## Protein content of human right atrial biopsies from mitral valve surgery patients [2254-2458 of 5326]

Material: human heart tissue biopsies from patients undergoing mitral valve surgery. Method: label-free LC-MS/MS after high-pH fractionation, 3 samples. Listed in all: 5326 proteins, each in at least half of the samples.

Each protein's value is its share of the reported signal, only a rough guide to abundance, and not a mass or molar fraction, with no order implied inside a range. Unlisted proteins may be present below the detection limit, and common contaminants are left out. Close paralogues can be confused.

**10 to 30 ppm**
{"symbol": "AAK1", "protein": "AP2-associated protein kinase 1"}
{"symbol": "ACACA", "protein": "Acetyl-CoA carboxylase 1"}
{"symbol": "ACOX1", "protein": "Peroxisomal acyl-coenzyme A oxidase 1"}
{"symbol": "ACTN3", "protein": "actinin, alpha 3 (gene/pseudogene)"}
{"symbol": "ADRM1", "protein": "Proteasomal ubiquitin receptor ADRM1"}
{"symbol": "AFG1L", "protein": "AFG1-like ATPase"}
{"symbol": "AGPS", "protein": "Alkyldihydroxyacetonephosphate synthase, peroxisomal"}
{"symbol": "ANO6", "protein": "Anoctamin-6"}
{"symbol": "AP1B1", "protein": "AP-1 complex subunit beta-1"}
{"symbol": "ARHGAP17", "protein": "Rho GTPase-activating protein 17"}
{"symbol": "ARMCX1", "protein": "Armadillo repeat-containing X-linked protein 1"}
{"symbol": "ARMCX2", "protein": "Armadillo repeat-containing X-linked protein 2"}
{"symbol": "ART3", "protein": "Ecto-ADP-ribosyltransferase 3"}
{"symbol": "BAG6", "protein": "BCL2-associated athanogene 6"}
{"symbol": "BASP1", "protein": "Brain acid soluble protein 1"}
{"symbol": "BAZ1B", "protein": "Tyrosine-protein kinase BAZ1B"}
{"symbol": "BCLAF1", "protein": "Bcl-2-associated transcription factor 1"}
{"symbol": "BOLA3", "protein": "BolA-like protein 3"}
{"symbol": "BZW1", "protein": "eIF5-mimic protein 2"}
{"symbol": "C14orf105", "protein": "chromosome 14 open reading frame 105"}
{"symbol": "C4B", "protein": "Complement C4-B"}
{"symbol": "CADPS", "protein": "Calcium-dependent secretion activator 1"}
{"symbol": "CAMK1D", "protein": "Calcium/calmodulin-dependent protein kinase type 1D"}
{"symbol": "CAPG", "protein": "Macrophage-capping protein"}
{"symbol": "CCAR2", "protein": "Cell cycle and apoptosis regulator protein 2"}
{"symbol": "CCDC50", "protein": "Coiled-coil domain-containing protein 50"}
{"symbol": "CCDC93", "protein": "Coiled-coil domain-containing protein 93"}
{"symbol": "CCN5", "protein": "CCN family member 5"}
{"symbol": "CD151", "protein": "CD151 antigen"}
{"symbol": "CD47", "protein": "Leukocyte surface antigen CD47"}
{"symbol": "CDC42BPB", "protein": "Serine/threonine-protein kinase MRCK beta"}
{"symbol": "CDK18", "protein": "Cyclin-dependent kinase 18"}
{"symbol": "CDV3", "protein": "Protein CDV3 homolog"}
{"symbol": "CHCHD10", "protein": "Coiled-coil-helix-coiled-coil-helix domain-containing protein 10, mitochondrial"}
{"symbol": "CHCHD6", "protein": "MICOS complex subunit MIC25"}
{"symbol": "CHCHD7", "protein": "Coiled-coil-helix-coiled-coil-helix domain-containing protein 7"}
{"symbol": "CLASP2", "protein": "CLIP-associating protein 2"}
{"symbol": "CNTN1", "protein": "Contactin-1"}
{"symbol": "COA4", "protein": "Cytochrome c oxidase assembly factor 4 homolog, mitochondrial"}
{"symbol": "COQ10A", "protein": "Coenzyme Q-binding protein COQ10 homolog A, mitochondrial"}
{"symbol": "CPQ", "protein": "Carboxypeptidase Q"}
{"symbol": "CRADD", "protein": "Death domain-containing protein CRADD"}
{"symbol": "CRKL", "protein": "Crk-like protein"}
{"symbol": "CSNK1A1", "protein": "casein kinase 1, alpha 1"}
{"symbol": "CTSA", "protein": "cathepsin A"}
{"symbol": "CYFIP1", "protein": "Cytoplasmic FMR1-interacting protein 1"}
{"symbol": "CYRIB", "protein": "CYFIP-related Rac1 interactor B"}
{"symbol": "DBN1", "protein": "Drebrin"}
{"symbol": "DCLK1", "protein": "Serine/threonine-protein kinase DCLK1"}
{"symbol": "DDI2", "protein": "Protein DDI1 homolog 2"}
{"symbol": "DFFA", "protein": "DNA fragmentation factor subunit alpha"}
{"symbol": "DMTN", "protein": "Dematin"}
{"symbol": "DNAJC19", "protein": "Mitochondrial import inner membrane translocase subunit TIM14"}
{"symbol": "DNAJC7", "protein": "DnaJ homolog subfamily C member 7"}
{"symbol": "EFEMP2", "protein": "EGF-containing fibulin-like extracellular matrix protein 2"}
{"symbol": "EIF2B3", "protein": "Translation initiation factor eIF2B subunit gamma"}
{"symbol": "EIF3M", "protein": "Eukaryotic translation initiation factor 3 subunit M"}
{"symbol": "EIF6", "protein": "Eukaryotic translation initiation factor 6"}
{"symbol": "ENTPD1", "protein": "Ectonucleoside triphosphate diphosphohydrolase 1"}
{"symbol": "EPS15", "protein": "Epidermal growth factor receptor substrate 15"}
{"symbol": "ERI3", "protein": "ERI1 exoribonuclease 3"}
{"symbol": "ETFRF1", "protein": "Electron transfer flavoprotein regulatory factor 1"}
{"symbol": "EXOC2", "protein": "Exocyst complex component 2"}
{"symbol": "EXOC8", "protein": "Exocyst complex component 8"}
{"symbol": "EXOG", "protein": "Nuclease EXOG, mitochondrial"}
{"symbol": "FAM98A", "protein": "Protein FAM98A"}
{"symbol": "FBXO40", "protein": "F-box only protein 40"}
{"symbol": "FDPS", "protein": "Farnesyl pyrophosphate synthase"}
{"symbol": "FDX1", "protein": "Adrenodoxin, mitochondrial"}
{"symbol": "FSD2", "protein": "Fibronectin type III and SPRY domain-containing protein 2"}
{"symbol": "GALT", "protein": "Galactose-1-phosphate uridylyltransferase"}
{"symbol": "GCLC", "protein": "glutamate-cysteine ligase, catalytic subunit"}
{"symbol": "GJA1", "protein": "Gap junction alpha-1 protein"}
{"symbol": "GMPS", "protein": "GMP synthase [glutamine-hydrolyzing]"}
{"symbol": "GNG11", "protein": "Guanine nucleotide-binding protein G(I)/G(S)/G(O) subunit gamma-11"}
{"symbol": "GOLGB1", "protein": "Golgin subfamily B member 1"}
{"symbol": "GUCY1A1", "protein": "Guanylate cyclase soluble subunit alpha-1"}
{"symbol": "HBS1L", "protein": "HBS1-like protein"}
{"symbol": "HECTD3", "protein": "E3 ubiquitin-protein ligase HECTD3"}
{"symbol": "HNRNPF", "protein": "Heterogeneous nuclear ribonucleoprotein F"}
{"symbol": "HOMER1", "protein": "Homer protein homolog 1"}
{"symbol": "HOOK3", "protein": "Protein Hook homolog 3"}
{"symbol": "HS1BP3", "protein": "HCLS1-binding protein 3"}
{"symbol": "HSPE1-MOB4", "protein": "HSPE1-MOB4 readthrough"}
{"symbol": "IFI16", "protein": "Gamma-interferon-inducible protein 16"}
{"symbol": "ITPA", "protein": "Inosine triphosphate pyrophosphatase"}
{"symbol": "KANK1", "protein": "KN motif and ankyrin repeat domains 1"}
{"symbol": "KIF13A", "protein": "Kinesin-like protein KIF13A"}
{"symbol": "KIF1C", "protein": "Kinesin-like protein KIF1C"}
{"symbol": "KYAT1", "protein": "cysteine conjugate-beta lyase, cytoplasmic"}
{"symbol": "LAMTOR5", "protein": "late endosomal/lysosomal adaptor, MAPK and MTOR activator 5"}
{"symbol": "LCMT1", "protein": "Leucine carboxyl methyltransferase 1"}
{"symbol": "LIAS", "protein": "lipoic acid synthetase"}
{"symbol": "LIMS2", "protein": "LIM and senescent cell antigen-like-containing domain protein 2"}
{"symbol": "LNPEP", "protein": "Leucyl-cystinyl aminopeptidase"}
{"symbol": "LSM2", "protein": "U6 snRNA-associated Sm-like protein LSm2"}
{"symbol": "LSM3", "protein": "U6 snRNA-associated Sm-like protein LSm3"}
{"symbol": "M6PR", "protein": "Cation-dependent mannose-6-phosphate receptor"}
{"symbol": "MAP1S", "protein": "Microtubule-associated protein 1S"}
{"symbol": "MAP2K3", "protein": "Dual specificity mitogen-activated protein kinase kinase 3"}
{"symbol": "MAPKAPK3", "protein": "MAP kinase-activated protein kinase 3"}
{"symbol": "MARS2", "protein": "Methionine--tRNA ligase, mitochondrial"}
{"symbol": "METAP1", "protein": "Methionine aminopeptidase 1"}
{"symbol": "MIA3", "protein": "Transport and Golgi organization protein 1 homolog"}
{"symbol": "MOCS1", "protein": "molybdenum cofactor synthesis 1"}
{"symbol": "MRI1", "protein": "Methylthioribose-1-phosphate isomerase"}
{"symbol": "MRPL17", "protein": "Large ribosomal subunit protein bL17m"}
{"symbol": "MRPL19", "protein": "Large ribosomal subunit protein bL19m"}
{"symbol": "MRPL22", "protein": "Large ribosomal subunit protein uL22m"}
{"symbol": "MRPL24", "protein": "Large ribosomal subunit protein uL24m"}
{"symbol": "MRPL38", "protein": "Large ribosomal subunit protein mL38"}
{"symbol": "MRPL45", "protein": "mitochondrial ribosomal protein L45"}
{"symbol": "MRPL47", "protein": "Large ribosomal subunit protein uL29m"}
{"symbol": "MRPL58", "protein": "Large ribosomal subunit protein mL62"}
{"symbol": "MRPS11", "protein": "Small ribosomal subunit protein uS11m"}
{"symbol": "MRPS18A", "protein": "Large ribosomal subunit protein mL66"}
{"symbol": "MTFR1L", "protein": "Mitochondrial fission regulator 1-like"}
{"symbol": "MTMR6", "protein": "Phosphatidylinositol-3,5-bisphosphate 3-phosphatase MTMR6"}
{"symbol": "MYDGF", "protein": "Myeloid-derived growth factor"}
{"symbol": "MYO9B", "protein": "Unconventional myosin-IXb"}
{"symbol": "MYOC", "protein": "Myocilin"}
{"symbol": "NDUFAF7", "protein": "Protein arginine methyltransferase NDUFAF7, mitochondrial"}
{"symbol": "NRDC", "protein": "Nardilysin"}
{"symbol": "NUBP1", "protein": "Cytosolic Fe-S cluster assembly factor NUBP1"}
{"symbol": "NUDT2", "protein": "Bis(5'-nucleosyl)-tetraphosphatase [asymmetrical]"}
{"symbol": "NUDT21", "protein": "Cleavage and polyadenylation specificity factor subunit 5"}
{"symbol": "NUDT8", "protein": "Mitochondrial coenzyme A diphosphatase NUDT8"}
{"symbol": "OMA1", "protein": "Metalloendopeptidase OMA1, mitochondrial"}
{"symbol": "OSBPL1A", "protein": "Oxysterol-binding protein-related protein 1"}
{"symbol": "PAPSS2", "protein": "Bifunctional 3'-phosphoadenosine 5'-phosphosulfate synthase 2"}
{"symbol": "PDE1C", "protein": "phosphodiesterase 1C, calmodulin-dependent 70kDa"}
{"symbol": "PGRMC2", "protein": "Membrane-associated progesterone receptor component 2"}
{"symbol": "PITHD1", "protein": "PITH domain-containing protein 1"}
{"symbol": "PLXNB2", "protein": "Plexin-B2"}
{"symbol": "PMVK", "protein": "Phosphomevalonate kinase"}
{"symbol": "PNP", "protein": "Purine nucleoside phosphorylase"}
{"symbol": "PPID", "protein": "Peptidyl-prolyl cis-trans isomerase D"}
{"symbol": "PPIL3", "protein": "Peptidyl-prolyl cis-trans isomerase-like 3"}
{"symbol": "PPME1", "protein": "Protein phosphatase methylesterase 1"}
{"symbol": "PPP2R5D", "protein": "Serine/threonine-protein phosphatase 2A 56 kDa regulatory subunit delta isoform"}
{"symbol": "PREB", "protein": "Guanine nucleotide-exchange factor SEC12"}
{"symbol": "PRKAA1", "protein": "5'-AMP-activated protein kinase catalytic subunit alpha-1"}
{"symbol": "PRRC2A", "protein": "Protein PRRC2A"}
{"symbol": "PUF60", "protein": "Poly(U)-binding-splicing factor PUF60"}
{"symbol": "QKI", "protein": "KH domain-containing RNA-binding protein QKI"}
{"symbol": "RAB3GAP1", "protein": "Rab3 GTPase-activating protein catalytic subunit"}
{"symbol": "RAB5C", "protein": "Ras-related protein Rab-5C"}
{"symbol": "RAD50", "protein": "DNA repair protein RAD50"}
{"symbol": "RANGAP1", "protein": "Ran GTPase-activating protein 1"}
{"symbol": "RBPMS", "protein": "RNA-binding protein with multiple splicing"}
{"symbol": "RBX1", "protein": "E3 ubiquitin-protein ligase RBX1"}
{"symbol": "RFTN1", "protein": "Raftlin"}
{"symbol": "RGN", "protein": "Regucalcin"}
{"symbol": "RNF114", "protein": "E3 ubiquitin-protein ligase RNF114"}
{"symbol": "RPA2", "protein": "Replication protein A 32 kDa subunit"}
{"symbol": "RPA3", "protein": "Replication protein A 14 kDa subunit"}
{"symbol": "RPIA", "protein": "Ribose-5-phosphate isomerase"}
{"symbol": "RPL24", "protein": "Large ribosomal subunit protein eL24"}
{"symbol": "RRAS2", "protein": "Ras-related protein R-Ras2"}
{"symbol": "SART3", "protein": "squamous cell carcinoma antigen recognized by T cells 3"}
{"symbol": "SBK3", "protein": "Uncharacterized serine/threonine-protein kinase SBK3"}
{"symbol": "SCAMP1", "protein": "Secretory carrier-associated membrane protein 1"}
{"symbol": "SCAMP3", "protein": "Secretory carrier-associated membrane protein 3"}
{"symbol": "SEC23IP", "protein": "SEC23-interacting protein"}
{"symbol": "SETD7", "protein": "Histone-lysine N-methyltransferase SETD7"}
{"symbol": "SF3A3", "protein": "Splicing factor 3A subunit 3"}
{"symbol": "SH3BGR", "protein": "SH3 domain binding glutamate-rich protein"}
{"symbol": "SH3GL1", "protein": "Endophilin-A2"}
{"symbol": "SLC25A1", "protein": "Tricarboxylate transport protein, mitochondrial"}
{"symbol": "SMARCA2", "protein": "SWI/SNF-related matrix-associated actin-dependent regulator of chromatin subfamily A member 2"}
{"symbol": "SMC1A", "protein": "Structural maintenance of chromosomes protein 1A"}
{"symbol": "SMG1", "protein": "Serine/threonine-protein kinase SMG1"}
{"symbol": "SPCS2", "protein": "Signal peptidase complex subunit 2"}
{"symbol": "SRP54", "protein": "Signal recognition particle subunit SRP54"}
{"symbol": "SRRT", "protein": "Serrate RNA effector molecule homolog"}
{"symbol": "STARD10", "protein": "START domain-containing protein 10"}
{"symbol": "STAT5A", "protein": "Signal transducer and activator of transcription 5A"}
{"symbol": "STT3B", "protein": "Dolichyl-diphosphooligosaccharide--protein glycosyltransferase subunit STT3B"}
{"symbol": "STX4", "protein": "Syntaxin-4"}
{"symbol": "SUPT5H", "protein": "Transcription elongation factor SPT5"}
{"symbol": "SUPV3L1", "protein": "ATP-dependent RNA helicase SUPV3L1, mitochondrial"}
{"symbol": "SWAP70", "protein": "Switch-associated protein 70"}
{"symbol": "SYNJ2BP", "protein": "Synaptojanin-2-binding protein"}
{"symbol": "TIAL1", "protein": "Nucleolysin TIAR"}
{"symbol": "TIMM8B", "protein": "translocase of inner mitochondrial membrane 8 homolog B (yeast)"}
{"symbol": "TMED4", "protein": "Transmembrane emp24 domain-containing protein 4"}
{"symbol": "TMED5", "protein": "Transmembrane emp24 domain-containing protein 5"}
{"symbol": "TMED9", "protein": "Transmembrane emp24 domain-containing protein 9"}
{"symbol": "TP53I3", "protein": "Quinone oxidoreductase PIG3"}
{"symbol": "TPMT", "protein": "Thiopurine S-methyltransferase"}
{"symbol": "TUBB3", "protein": "Tubulin beta-3 chain"}
{"symbol": "UBA5", "protein": "Ubiquitin-like modifier-activating enzyme 5"}
{"symbol": "UBE2D1", "protein": "Ubiquitin-conjugating enzyme E2 D1"}
{"symbol": "UBE2O", "protein": "(E3-independent) E2 ubiquitin-conjugating enzyme"}
{"symbol": "UFC1", "protein": "Ubiquitin-fold modifier-conjugating enzyme 1"}
{"symbol": "VLDLR", "protein": "Very low-density lipoprotein receptor"}
{"symbol": "VPS28", "protein": "Vacuolar protein sorting-associated protein 28 homolog"}
{"symbol": "VPS45", "protein": "vacuolar protein sorting 45 homolog (S. cerevisiae)"}
{"symbol": "WDFY1", "protein": "WD repeat and FYVE domain-containing protein 1"}
{"symbol": "WDR13", "protein": "WD repeat-containing protein 13"}
{"symbol": "WNK1", "protein": "Serine/threonine-protein kinase WNK1"}
{"symbol": "XPNPEP3", "protein": "Xaa-Pro aminopeptidase 3"}
{"symbol": "YAP1", "protein": "Transcriptional coactivator YAP1"}
{"symbol": "YARS2", "protein": "Tyrosine--tRNA ligase, mitochondrial"}
{"symbol": "YBX1", "protein": "Y-box-binding protein 1"}